PGD2

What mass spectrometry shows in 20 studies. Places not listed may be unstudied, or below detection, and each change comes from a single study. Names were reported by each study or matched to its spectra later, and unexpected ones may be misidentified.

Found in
blood plasma (Homo sapiens)	4 studies
blood serum (Mus musculus)	3 studies
corpus luteum (Bos taurus)	1 study
umbilical cord blood plasma (Homo sapiens)	1 study
liver (Homo sapiens)	1 study
bronchoalveolar lavage fluid (Macaca mulatta)	1 study
blood plasma (Macaca mulatta)	1 study
left lung (Macaca mulatta)	1 study
right lung (Macaca mulatta)	1 study
trachea (Macaca mulatta)	1 study
heart (Mus musculus)	1 study
RAW264.7 cells (Mus musculus)	1 study
adipose tissue (Mus musculus)	1 study
cecal contents (Mus musculus)	1 study
spleen (Mus musculus)	1 study
colon (Mus musculus)	1 study
blood plasma (Mus musculus)	1 study
adipose tissue (Ovis aries)	1 study
colon (Rattus norvegicus)	1 study

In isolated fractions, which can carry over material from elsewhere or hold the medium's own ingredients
bone marrow-derived macrophages, culture medium (Mus musculus)	1 study

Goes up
supernatants of polarized bone marrow-derived macrophages from female mice (polarization phenotype not specified per column); SACM (1%, 3 h) vs untreated, wild type: 3.4× (n=4)
colon of female Pla2g10+/+ mice; high-fat diet vs low-fat diet, in wild type: 3.8× (n=8)
thioglycollate-elicited peritoneal macrophages of male mice; high cholesterol/high fat diet vs normal diet, both wild type: 2.2× (n=9)
thioglycollate-elicited peritoneal macrophages of male mice; Ldlr knockout vs wild type, both on normal diet: 1.7× (n=9)

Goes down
tumor-adjacent normal colon of male F344 Pirc rats; naproxen vs control diet: 7.1× (n=6)
tumor-adjacent normal colon of male F344 Pirc rats; EPA-FFA vs control diet: 3.3× (n=7)
tumor-adjacent normal colon of male F344 Pirc rats; high-dose TP-252 vs control diet: 2.6× (n=7)
tumor-adjacent normal colon of male F344 Pirc rats; high-dose TP-252 plus naproxen vs high-dose TP-252 alone: 5.4× (n=7)
tumor-adjacent normal colon of male F344 Pirc rats; high-dose TP-252 plus naproxen vs control diet: 14× (n=7)
thioglycollate-elicited peritoneal macrophages of male mice; high cholesterol/high fat diet vs normal diet, both Ldlr knockout: 4.8× (n=9)
thioglycollate-elicited peritoneal macrophages of male mice; Ldlr knockout vs wild type, both on high cholesterol/high fat diet: 5.6× (n=9)